**Tmem151a, Transmembrane protein 151A, Mus musculus**

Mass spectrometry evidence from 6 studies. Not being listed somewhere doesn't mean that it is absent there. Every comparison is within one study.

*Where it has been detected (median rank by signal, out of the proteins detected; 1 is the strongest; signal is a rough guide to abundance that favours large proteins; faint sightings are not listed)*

brain | #5600 of 9100 (2 studies, 5400 to 5800)
thalamus | #6000 of 8800 (1 study)

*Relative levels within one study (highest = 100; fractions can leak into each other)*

dorsal root ganglion 100, dorsal spinal cord 31

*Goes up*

4 weeks vs 1 week of age — brain of C57BL/6J mice — 2.6-fold (n=9)

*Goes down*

32 °C vs 37 °C, both in 350 mOsm/l medium — quiescent primary lung fibroblasts from mice, grown to confluence in culture — 5.8-fold (n=2)

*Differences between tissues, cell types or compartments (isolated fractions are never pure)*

dorsal spinal cord vs dorsal root ganglia — Mus musculus — 3.2-fold lower (n=6)